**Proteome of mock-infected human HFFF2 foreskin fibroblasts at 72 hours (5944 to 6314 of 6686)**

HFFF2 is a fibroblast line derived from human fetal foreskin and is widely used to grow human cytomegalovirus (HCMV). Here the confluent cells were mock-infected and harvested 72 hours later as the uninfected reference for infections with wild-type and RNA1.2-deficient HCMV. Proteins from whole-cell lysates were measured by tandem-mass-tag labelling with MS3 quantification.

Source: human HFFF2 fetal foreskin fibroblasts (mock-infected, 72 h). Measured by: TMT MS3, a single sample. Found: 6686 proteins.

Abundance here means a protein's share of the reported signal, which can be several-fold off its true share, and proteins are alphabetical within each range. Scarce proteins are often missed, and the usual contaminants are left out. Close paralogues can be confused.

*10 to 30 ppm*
Disintegrin and metalloproteinase domain-containing protein 19 (ADAM19) [Q9H013]; A disintegrin and metalloproteinase with thrombospondin motifs 4 (ADAMTS4) [O75173]; Ankyrin repeat and SAM domain-containing protein 1A (ANKS1A) [Q92625]; AP-1 complex subunit gamma-like 2 (AP1G2) [O75843]; BBSome complex member BBS2 (BBS2) [Q9BXC9]; Caspase-2 (CASP2) [P42575]; Cerebral cavernous malformations 2 protein (CCM2) [Q9BSQ5]; Claudin domain-containing protein 1 (CLDND1) [Q9NY35]; Dual specificity protein kinase CLK3 (CLK3) [P49761]; COX assembly mitochondrial protein 2 homolog (CMC2) [Q9NRP2]; Cathepsin F (CTSF) [Q9UBX1]; Desmin (DES) [P17661]; Probable ATP-dependent RNA helicase DHX35 (DHX35) [Q9H5Z1]; DIS3-like exonuclease 1 (DIS3L) [Q8TF46]; Ribonuclease 3 (DROSHA) [Q9NRR4]; tRNA-dihydrouridine(20) synthase [NAD(P)+]-like (DUS2) [Q9NX74]; Eukaryotic translation initiation factor 2-alpha kinase 3 (EIF2AK3) [Q9NZJ5]; RNA polymerase II elongation factor ELL (ELL) [P55199]; EMILIN-2 (EMILIN2) [Q9BXX0]; FAST kinase domain-containing protein 2, mitochondrial (FASTKD2) [Q9NYY8]; F-box/LRR-repeat protein 8 (FBXL8) [Q96CD0]; Protein furry homolog (FRY) [Q5TBA9].
tRNA (cytidine(32)/guanosine(34)-2'-O)-methyltransferase (FTSJ1) [Q9UET6]; Glutamine amidotransferase-like class 1 domain-containing protein 1 (GATD1) [Q8NB37]; 2-amino-3-ketobutyrate coenzyme A ligase, mitochondrial (GCAT) [O75600]; G patch domain-containing protein 11 (GPATCH11) [Q8N954]; Very-long-chain (3R)-3-hydroxyacyl-CoA dehydratase 2 (HACD2) [Q6Y1H2]; Checkpoint protein HUS1 (HUS1) [O60921]; Immunoglobulin superfamily member 8 (IGSF8) [Q969P0]; Inhibin beta A chain (INHBA) [P08476]; Interferon regulatory factor 2 (IRF2) [P14316]; Kelch domain-containing protein 4 (KLHDC4) [Q8TBB5]; MAD2L1-binding protein (MAD2L1BP) [Q15013]; Transcription factor MafF (MAFF) [Q9ULX9]; MAP/microtubule affinity-regulating kinase 4 (MARK4) [Q96L34]; Mediator of RNA polymerase II transcription subunit 11 (MED11) [Q9P086]; Mediator of RNA polymerase II transcription subunit 30 (MED30) [Q96HR3]; ER membrane protein complex subunit 5 (MMGT1) [Q8N4V1]; Molybdenum cofactor sulfurase (MOCOS) [Q96EN8]; Methenyltetrahydrofolate synthase domain-containing protein (MTHFSD) [Q2M296]; Phosphatidylinositol-3,5-bisphosphate 3-phosphatase MTMR3 (MTMR3) [Q13615]; Nuclear receptor coactivator 6 (NCOA6) [Q14686]; Protein NDRG2 (NDRG2) [Q9UN36]; 60S ribosome subunit biogenesis protein NIP7 homolog (NIP7) [Q9Y221].
RNA-binding protein Nova-2 (NOVA2) [Q9UNW9]; Centriole and centriolar satellite protein OFD1 (OFD1) [O75665]; Paralemmin-3 (PALM3) [A6NDB9]; Peroxisomal ATPase PEX1 (PEX1) [O43933]; DNA polymerase kappa (POLK) [Q9UBT6]; Liprin-beta-2 (PPFIBP2) [Q8ND30]; Serine/threonine-protein kinase D2 (PRKD2) [Q9BZL6]; Pyridine nucleotide-disulfide oxidoreductase domain-containing protein 1 (PYROXD1) [Q8WU10]; Ras-related protein Rab-27B (RAB27B) [O00194]; GEL complex subunit OPTI (RAB5IF) [Q9BUV8]; 2-iminobutanoate/2-iminopropanoate deaminase (RIDA) [P52758]; Sodium channel and clathrin linker 1 (SCLT1) [Q96NL6]; Selenocysteine insertion sequence-binding protein 2-like (SECISBP2L) [Q93073]; Semaphorin-3C (SEMA3C) [Q99985]; Mothers against decapentaplegic homolog 9 (SMAD9) [O15198]; Guanine nucleotide exchange protein SMCR8 (SMCR8) [Q8TEV9]; Cyclic GMP-AMP phosphodiesterase SMPDL3A (SMPDL3A) [Q92484]; Sorting nexin-11 (SNX11) [Q9Y5W9]; Transcription factor Sp3 (SP3) [Q02447]; Kinetochore protein Spc24 (SPC24) [Q8NBT2]; Sulfiredoxin-1 (SRXN1) [Q9BYN0]; Transcription initiation factor TFIID subunit 9 (TAF9) [Q16594].
Protein TASOR 2 (TASOR2) [Q5VWN6]; Transcriptional enhancer factor TEF-5 (TEAD3) [Q99594]; Mitochondrial import inner membrane translocase subunit Tim29 (TIMM29) [Q9BSF4]; Transducin-like enhancer protein 3 (TLE3) [Q04726]; Tumor necrosis factor receptor superfamily member 12A (TNFRSF12A) [Q9NP84]; Target of EGR1 protein 1 (TOE1) [Q96GM8]; Tonsoku-like protein (TONSL) [Q96HA7]; Trafficking protein particle complex subunit 10 (TRAPPC10) [P48553]; tRNA dimethylallyltransferase (TRIT1) [Q9H3H1]; Testis-specific Y-encoded-like protein 2 (TSPYL2) [Q9H2G4]; Tubulin epsilon chain (TUBE1) [Q9UJT0]; S-adenosyl-L-methionine-dependent tRNA 4-demethylwyosine synthase TYW1 (TYW1) [Q9NV66]; UBA-like domain-containing protein 1 (UBALD1) [Q8TB05]; Ubiquinol-cytochrome c reductase complex assembly factor 1 (UQCC1) [Q9NVA1]; WD repeat-containing protein 37 (WDR37) [Q9Y2I8]; AN1-type zinc finger protein 2B (ZFAND2B) [Q8WV99].

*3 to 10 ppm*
Arf-GAP with coiled-coil, ANK repeat and PH domain-containing protein 3 (ACAP3) [Q96P50]; Acyl-coenzyme A thioesterase 11 (ACOT11) [Q8WXI4]; Actin-related protein 5 (ACTR5) [Q9H9F9]; AF4/FMR2 family member 1 (AFF1) [P51825]; Transcription factor Gibbin (AHDC1) [Q5TGY3]; Alpha-1,2-mannosyltransferase ALG9 (ALG9) [Q9H6U8]; Alpha-ketoglutarate-dependent dioxygenase alkB homolog 3 (ALKBH3) [Q96Q83]; Ankyrin-2 (ANK2) [Q01484]; Ankyrin repeat domain-containing protein 13D (ANKRD13D) [Q6ZTN6]; Serine/threonine-protein phosphatase 6 regulatory ankyrin repeat subunit B (ANKRD44) [Q8N8A2]; Brefeldin A-inhibited guanine nucleotide-exchange protein 3 (ARFGEF3) [Q5TH69]; AT-rich interactive domain-containing protein 3A (ARID3A) [Q99856]; ADP-ribosylation factor-like protein 6-interacting protein 6 (ARL6IP6) [Q8N6S5]; Splicing regulator ARVCF (ARVCF) [O00192]; Putative Polycomb group protein ASXL2 (ASXL2) [Q76L83]; Autophagy-related protein 13 (ATG13) [O75143]; Cysteine protease ATG4C (ATG4C) [Q96DT6]; Phospholipid-transporting ATPase IF (ATP11B) [Q9Y2G3]; ATP synthase F(0) complex subunit f, mitochondrial (ATP5MF) [P56134]; ATR-interacting protein (ATRIP) [Q8WXE1]; Bcl2-associated agonist of cell death (BAD) [Q92934]; Bcl-2-like protein 1 (BCL2L1) [Q07817].
BCL-6 corepressor-like protein 1 (BCORL1) [Q5H9F3]; D-beta-hydroxybutyrate dehydrogenase, mitochondrial (BDH1) [Q02338]; Protein bicaudal D homolog 1 (BICD1) [Q96G01]; BRD4-interacting chromatin-remodeling complex-associated protein (BICRA) [Q9NZM4]; Peregrin (BRPF1) [P55201]; ADP-ribosyl cyclase/cyclic ADP-ribose hydrolase 2 (BST1) [Q10588]; BTB/POZ domain-containing protein 2 (BTBD2) [Q9BX70]; BTB/POZ domain-containing protein 8 (BTBD8) [Q5XKL5]; Mitotic checkpoint serine/threonine-protein kinase BUB1 beta (BUB1B) [O60566]; C1GALT1-specific chaperone 1 (C1GALT1C1) [Q96EU7]; Protein C1orf43 (C1orf43) [Q9BWL3]; Voltage-dependent N-type calcium channel subunit alpha-1B (CACNA1B) [Q00975]; Caprin-2 (CAPRIN2) [Q6IMN6]; E3 ubiquitin-protein ligase CBL-B (CBLB) [Q13191]; Coiled-coil domain-containing protein 32 (CCDC32) [Q9BV29]; Thyroid transcription factor 1-associated protein 26 (CCDC59) [Q9P031]; C-C motif chemokine 5 (CCL5) [P13501]; Cyclin-T2 (CCNT2) [O60583]; CD320 antigen (CD320) [Q9NPF0]; M-phase inducer phosphatase 2 (CDC25B) [P30305]; Cyclin-dependent kinase inhibitor 2A (CDKN2A) [P42771]; Centrin-3 (CETN3) [O15182].
Cilia- and flagella-associated protein 298 (CFAP298) [P57076]; Glutathione-specific gamma-glutamylcyclotransferase 1 (CHAC1) [Q9BUX1]; Serine/threonine-protein kinase Chk2 (CHEK2) [O96017]; Choline kinase alpha (CHKA) [P35790]; Chromatin accessibility complex protein 1 (CHRAC1) [Q9NRG0]; H(+)/Cl(-) exchange transporter 3 (CLCN3) [P51790]; Protein CMSS1 (CMSS1) [Q9BQ75]; Nuclear envelope phosphatase-regulatory subunit 1 (CNEP1R1) [Q8N9A8]; Metal transporter CNNM3 (CNNM3) [Q8NE01]; CCR4-NOT transcription complex subunit 7 (CNOT7) [Q9UIV1]; Cytochrome c oxidase assembly factor 3 homolog, mitochondrial (COA3) [Q9Y2R0]; Collagen alpha-1(XV) chain (COL15A1) [P39059]; NADPH-dependent 3-demethoxyubiquinone 3-hydroxylase, mitochondrial (COQ7) [Q99807]; Ubiquinone biosynthesis protein COQ9, mitochondrial (COQ9) [O75208]; Cytochrome c oxidase assembly protein COX11, mitochondrial (COX11) [Q9Y6N1]; DNA-directed RNA polymerase III subunit RPC9 (CRCP) [O75575]; Cytokine receptor-like factor 1 (CRLF1) [O75462]; Cathepsin O (CTSO) [P43234]; Cathepsin S (CTSS) [P25774]; Cullin-9 (CUL9) [Q8IWT3]; Ubiquitin carboxyl-terminal hydrolase CYLD (CYLD) [Q9NQC7]; Discoidin, CUB and LCCL domain-containing protein 1 (DCBLD1) [Q8N8Z6].
Protocadherin-16 (DCHS1) [Q96JQ0]; DENN domain-containing protein 5A (DENND5A) [Q6IQ26]; Dehydrogenase/reductase SDR family member 11 (DHRS11) [Q6UWP2]; Probable ATP-dependent RNA helicase DHX34 (DHX34) [Q14147]; Deoxynucleotidyltransferase terminal-interacting protein 1 (DNTTIP1) [Q9H147]; Zinc finger protein DPF3 (DPF3) [Q92784]; Diphthine methyltransferase (DPH7) [Q9BTV6]; Dolichol-phosphate mannosyltransferase subunit 3 (DPM3) [Q9P2X0]; Denticleless protein homolog (DTL) [Q9NZJ0]; Probable E3 ubiquitin-protein ligase DTX2 (DTX2) [Q86UW9]; tRNA-dihydrouridine(16/17) synthase [NAD(P)(+)]-like (DUS1L) [Q6P1R4]; RNA/RNP complex-1-interacting phosphatase (DUSP11) [O75319]; E2F-associated phosphoprotein (EAPP) [Q56P03]; Receptor-binding cancer antigen expressed on SiSo cells (EBAG9) [O00559]; EEF1A lysine methyltransferase 1 (EEF1AKMT1) [Q8WVE0]; EF-hand calcium-binding domain-containing protein 14 (EFCAB14) [O75071]; ELMO domain-containing protein 2 (ELMOD2) [Q8IZ81]; Cytosolic endo-beta-N-acetylglucosaminidase (ENGASE) [Q8NFI3]; Endosome-associated-trafficking regulator 1 (ENTR1) [Q96C92]; Ephrin type-B receptor 4 (EPHB4) [P54760]; Bifunctional epoxide hydrolase 2 (EPHX2) [P34913]; Receptor tyrosine-protein kinase erbB-2 (ERBB2) [P04626].
Exostosin-like 2 (EXTL2) [Q9UBQ6]; Coagulation factor X (F10) [P00742]; Protein FAM117B (FAM117B) [Q6P1L5]; Protein FAM234B (FAM234B) [A2RU67]; Protein FAM83D (FAM83D) [Q9H4H8]; F-box/LRR-repeat protein 15 (FBXL15) [Q9H469]; F-box only protein 4 (FBXO4) [Q9UKT5]; F-box only protein 42 (FBXO42) [Q6P3S6]; Polyphosphoinositide phosphatase (FIG4) [Q92562]; Folliculin (FLCN) [Q8NFG4]; Forkhead box protein J2 (FOXJ2) [Q9P0K8]; Fucose-1-phosphate guanylyltransferase (FPGT) [O14772]; Protein FRA10AC1 (FRA10AC1) [Q70Z53]; GDP-fucose protein O-fucosyltransferase 4 (FUT11) [Q495W5]; Beta-1,3-galactosyl-O-glycosyl-glycoprotein beta-1,6-N-acetylglucosaminyltransferase (GCNT1) [Q02742]; Gamma-glutamylaminecyclotransferase (GGACT) [Q9BVM4]; GH3 domain-containing protein (GHDC) [Q8N2G8]; Glucocorticoid modulatory element-binding protein 1 (GMEB1) [Q9Y692]; Transcription initiation factor IIB (GTF2B) [Q00403]; GTP-binding protein 2 (GTPBP2) [Q9BX10]; Glucoside xylosyltransferase 1 (GXYLT1) [Q4G148]; HAUS augmin-like complex subunit 3 (HAUS3) [Q68CZ6].
Protein HIRA (HIRA) [P54198]; 3-hydroxy-3-methylglutaryl-coenzyme A reductase (HMGCR) [P04035]; Homeobox protein Hox-C11 (HOXC11) [O43248]; Intercellular adhesion molecule 5 (ICAM5) [Q9UMF0]; Intraflagellar transport protein 25 homolog (IFT25) [Q9Y547]; Protein ILRUN (ILRUN) [Q9H6K1]; Insulin receptor substrate 1 (IRS1) [P35568]; Integral membrane protein 2B (ITM2B) [Q9Y287]; Protein jagunal homolog 1 (JAGN1) [Q8N5M9]; Transcription factor JunB (JUNB) [P17275]; Kelch repeat and BTB domain-containing protein 8 (KBTBD8) [Q8NFY9]; BTB/POZ domain-containing protein KCTD3 (KCTD3) [Q9Y597]; Kelch-like ECH-associated protein 1 (KEAP1) [Q14145]; Protein KHNYN (KHNYN) [O15037]; Kinesin-like protein KIF1A (KIF1A) [Q12756]; Kinesin-like protein KIF20A (KIF20A) [O95235]; Kelch-like protein 25 (KLHL25) [Q9H0H3]; GTPase KRas (KRAS) [P01116]; Lethal(3)malignant brain tumor-like protein 3 (L3MBTL3) [Q96JM7]; LIM domain-binding protein 1 (LDB1) [Q86U70]; Leukocyte receptor cluster member 1 (LENG1) [Q96BZ8]; Galectin-related protein (LGALSL) [Q3ZCW2].
Protein lin-9 homolog (LIN9) [Q5TKA1]; Ligand-dependent nuclear receptor-interacting factor 1 (LRIF1) [Q5T3J3]; Leucine-rich repeat-containing protein 1 (LRRC1) [Q9BTT6]; Macrophage immunometabolism regulator (MACIR) [Q96GV9]; RNA-binding protein MEX3D (MEX3D) [Q86XN8]; Mesoderm induction early response protein 2 (MIER2) [Q8N344]; Mitoguardin 2 (MIGA2) [Q7L4E1]; Cobalamin trafficking protein CblD (MMADHC) [Q9H3L0]; Interstitial collagenase (MMP1) [P03956]; Mas-related G-protein coupled receptor member F (MRGPRF) [Q96AM1]; rRNA methyltransferase 3, mitochondrial (MRM3) [Q9HC36]; Large ribosomal subunit protein uL18m (MRPL18) [Q9H0U6]; Male-specific lethal 1 homolog (MSL1) [Q68DK7]; Metallothionein-1E (MT1E) [P04732]; Methionyl-tRNA formyltransferase, mitochondrial (MTFMT) [Q96DP5]; Mitochondrial fission regulator 2 (MTFR2) [Q6P444]; Metaxin-2 (MTX2) [O75431]; Unconventional myosin-IXa (MYO9A) [B2RTY4]; N-acylneuraminate-9-phosphatase (NANP) [Q8TBE9]; Neurobeachin-like protein 2 (NBEAL2) [Q6ZNJ1]; Condensin-2 complex subunit G2 (NCAPG2) [Q86XI2]; Neutrophil cytosol factor 2 (NCF2) [P19878].
Nucleolus and neural progenitor protein (NEPRO) [Q6NW34]; NFATC2-interacting protein (NFATC2IP) [Q8NCF5]; Nuclear transcription factor Y subunit gamma (NFYC) [Q13952]; BOS complex subunit NOMO2 (NOMO2) [Q5JPE7]; Nucleolar protein 9 (NOP9) [Q86U38]; Nuclear receptor subfamily 2 group C member 2 (NR2C2) [P49116]; 5-cytosine rRNA methyltransferase NSUN4 (NSUN4) [Q96CB9]; tRNA (cytosine(72)-C(5))-methyltransferase NSUN6 (NSUN6) [Q8TEA1]; Neurotrimin (NTM) [Q9P121]; NAD-capped RNA hydrolase NUDT12 (NUDT12) [Q9BQG2]; Bis(5'-nucleosyl)-tetraphosphatase [asymmetrical] (NUDT2) [P50583]; Metalloendopeptidase OMA1, mitochondrial (OMA1) [Q96E52]; Oligosaccharyltransferase complex subunit OSTC (OSTC) [Q9NRP0]; 3-oxoacyl-[acyl-carrier-protein] synthase, mitochondrial (OXSM) [Q9NWU1]; Phosphoprotein associated with glycosphingolipid-enriched microdomains 1 (PAG1) [Q9NWQ8]; Protein mono-ADP-ribosyltransferase PARP10 (PARP10) [Q53GL7]; Polycomb group RING finger protein 5 (PCGF5) [Q86SE9]; Phosphatidylcholine transfer protein (PCTP) [Q9UKL6]; Peptide deformylase, mitochondrial (PDF) [Q9HBH1]; Retrotransposon-derived protein PEG10 (PEG10) [Q86TG7]; Peroxisomal membrane protein PEX16 (PEX16) [Q9Y5Y5]; PiggyBac transposable element-derived protein 3 (PGBD3) [Q8N328].
Phosphatidylinositol N-acetylglucosaminyltransferase subunit Q (PIGQ) [Q9BRB3]; PIN2/TERF1-interacting telomerase inhibitor 1 (PINX1) [Q96BK5]; Pleckstrin (PLEK) [P08567]; Serine/threonine-protein kinase PLK1 (PLK1) [P53350]; PMS1 protein homolog 1 (PMS1) [P54277]; RNA-binding protein PNO1 (PNO1) [Q9NRX1]; DNA polymerase delta subunit 2 (POLD2) [P49005]; DNA-directed RNA polymerase III subunit RPC3 (POLR3C) [Q9BUI4]; Prolargin (PRELP) [P51888]; Ras-related protein Rab-28 (RAB28) [P51157]; Ras-related protein Rab-33A (RAB33A) [Q14088]; Ras-related protein Rab-6B (RAB6B) [Q9NRW1]; RNA-binding protein 4 (RBM4) [Q9BWF3]; RING finger and CHY zinc finger domain-containing protein 1 (RCHY1) [Q96PM5]; Receptor expression-enhancing protein 4 (REEP4) [Q9H6H4]; RE1-silencing transcription factor (REST) [Q13127]; Rho family-interacting cell polarization regulator 2 (RIPOR2) [Q9Y4F9]; E3 ubiquitin-protein ligase RNF5 (RNF5) [Q99942]; Ribonuclease P protein subunit p25 (RPP25) [Q9BUL9]; Runt-related transcription factor 3 (RUNX3) [Q13761]; Ribitol-5-phosphate xylosyltransferase 1 (RXYLT1) [Q9Y2B1]; Sterile alpha motif domain-containing protein 1 (SAMD1) [Q6SPF0].
Sphingomyelin synthase-related protein 1 (SAMD8) [Q96LT4]; Store-operated calcium entry-associated regulatory factor (SARAF) [Q96BY9]; Lathosterol oxidase (SC5D) [O75845]; Scavenger receptor class F member 2 (SCARF2) [Q96GP6]; Succinate dehydrogenase assembly factor 4, mitochondrial (SDHAF4) [Q5VUM1]; Protein sel-1 homolog 3 (SEL1L3) [Q68CR1]; Semaphorin-3A (SEMA3A) [Q14563]; Semaphorin-3F (SEMA3F) [Q13275]; Secretion-regulating guanine nucleotide exchange factor (SERGEF) [Q9UGK8]; Sestrin-1 (SESN1) [Q9Y6P5]; Sideroflexin-4 (SFXN4) [Q6P4A7]; SAGA-associated factor 29 (SGF29) [Q96ES7]; Sharpin (SHARPIN) [Q9H0F6]; E3 ubiquitin-protein ligase SHPRH (SHPRH) [Q149N8]; Protein SHQ1 homolog (SHQ1) [Q6PI26]; Protein Shroom2 (SHROOM2) [Q13796]; NAD-dependent protein deacylase sirtuin-6 (SIRT6) [Q8N6T7]; SKA complex subunit 1 (SKA1) [Q96BD8]; Peroxisomal membrane protein PMP34 (SLC25A17) [O43808]; Proton-coupled zinc antiporter SLC30A9, mitochondrial (SLC30A9) [Q6PML9]; Single-strand selective monofunctional uracil DNA glycosylase (SMUG1) [Q53HV7]; Alpha-1-syntrophin (SNTA1) [Q13424].
Signal peptidase complex subunit 1 (SPCS1) [Q9Y6A9]; Protein Spindly (SPDL1) [Q96EA4]; Spindle and centriole-associated protein 1 (SPICE1) [Q8N0Z3]; Protein spire homolog 1 (SPIRE1) [Q08AE8]; Testican-1 (SPOCK1) [Q08629]; 28S rRNA (uridine-N(3))-methyltransferase (SPOUT1) [Q5T280]; Signal peptide peptidase-like 2B (SPPL2B) [Q8TCT7]; Protein phosphatase Slingshot homolog 2 (SSH2) [Q76I76]; Beta-galactoside alpha-2,6-sialyltransferase 1 (ST6GAL1) [P15907]; Serine/threonine-protein kinase 17A (STK17A) [Q9UEE5]; SUN domain-containing ossification factor (SUCO) [Q9UBS9]; Suppressor of fused homolog (SUFU) [Q9UMX1]; Transcription factor SPT20 homolog (SUPT20H) [Q8NEM7]; TGF-beta-activated kinase 1 and MAP3K7-binding protein 2 (TAB2) [Q9NYJ8]; Transcriptional adapter 1 (TADA1) [Q96BN2]; Transcription initiation factor TFIID subunit 10 (TAF10) [Q12962]; Transport and Golgi organization protein 2 homolog (TANGO2) [Q6ICL3]; TBC1 domain family member 10A (TBC1D10A) [Q9BXI6]; TBC1 domain family member 9 (TBC1D9) [Q6ZT07]; Tectonic-3 (TCTN3) [Q6NUS6]; Testis development-related protein (TDRP) [Q86YL5]; Tyrosine-protein kinase Tec (TEC) [P42680].
Tectonin beta-propeller repeat-containing protein 1 (TECPR1) [Q7Z6L1]; Protein THEMIS2 (THEMIS2) [Q5TEJ8]; TIR domain-containing adapter molecule 1 (TICAM1) [Q8IUC6]; Protein timeless homolog (TIMELESS) [Q9UNS1]; Mitochondrial import inner membrane translocase subunit Tim17-B (TIMM17B) [O60830]; Transmembrane protein 161A (TMEM161A) [Q9NX61]; Protein kish-A (TMEM167A) [Q8TBQ9]; Transmembrane protein 223 (TMEM223) [A0PJW6]; Transmembrane protein 33 (TMEM33) [P57088]; Mechanosensitive cation channel TMEM63A (TMEM63A) [O94886]; Transmembrane and ubiquitin-like domain-containing protein 2 (TMUB2) [Q71RG4]; Activated CDC42 kinase 1 (TNK2) [Q07912]; Poly [ADP-ribose] polymerase tankyrase-1 (TNKS) [O95271]; DNA topoisomerase 3-alpha (TOP3A) [Q13472]; Cellular tumor antigen p53 (TP53) [P04637]; TraB domain-containing protein (TRABD) [Q9H4I3]; Trafficking kinesin-binding protein 1 (TRAK1) [Q9UPV9]; Tripartite motif-containing protein 2 (TRIM2) [Q9C040]; E3 ubiquitin-protein ligase TRIM41 (TRIM41) [Q8WV44]; Tetraspanin-31 (TSPAN31) [Q12999]; Tetratricopeptide repeat protein 12 (TTC12) [Q9H892]; Golgi apparatus membrane protein TVP23 homolog B (TVP23B) [Q9NYZ1].
Ubiquitin-conjugating enzyme E2 A (UBE2A) [P49459]; Ubiquitin-like protein 7 (UBL7) [Q96S82]; Ceramide glucosyltransferase (UGCG) [Q16739]; Protein unc-93 homolog B1 (UNC93B1) [Q9H1C4]; Ubiquitin carboxyl-terminal hydrolase 3 (USP3) [Q9Y6I4]; Ubiquitin carboxyl-terminal hydrolase 42 (USP42) [Q9H9J4]; Vascular endothelial zinc finger 1 (VEZF1) [Q14119]; Vacuolar ATPase assembly protein VMA12 (VMA12) [Q8N511]; Vacuolar ATPase assembly protein VMA22 (VMA22) [Q96NT0]; WD repeat and FYVE domain-containing protein 2 (WDFY2) [Q96P53]; WD and tetratricopeptide repeats protein 1 (WDTC1) [Q8N5D0]; Bifunctional 3'-5' exonuclease/ATP-dependent helicase WRN (WRN) [Q14191]; Protein YIPF3 (YIPF3) [Q9GZM5]; Protein YIPF6 (YIPF6) [Q96EC8]; Splicing factor YJU2 (YJU2) [Q9BW85]; Zinc finger and BTB domain-containing protein 14 (ZBTB14) [O43829]; Zinc finger and BTB domain-containing protein 17 (ZBTB17) [Q13105]; Protein archease (ZBTB8OS) [Q8IWT0]; Endoribonuclease ZC3H12A (ZC3H12A) [Q5D1E8]; Zinc finger homeobox protein 3 (ZFHX3) [Q15911]; Zinc finger MIZ domain-containing protein 1 (ZMIZ1) [Q9ULJ6]; Zinc finger protein 217 (ZNF217) [O75362].
Zinc finger protein 48 (ZNF48) [Q96MX3]; Zinc finger protein 516 (ZNF516) [Q92618]; Zinc finger protein 703 (ZNF703) [Q9H7S9].